== Felis catus RAB27B (small monomeric GTPase) ==

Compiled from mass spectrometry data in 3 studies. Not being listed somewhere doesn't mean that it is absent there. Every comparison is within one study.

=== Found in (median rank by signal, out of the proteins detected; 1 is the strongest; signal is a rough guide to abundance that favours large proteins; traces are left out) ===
connective tissue; #410 of 1800 (1 study)
blood serum; #920 of 1600 (1 study)
oocytes; #1400 of 3200 (1 study)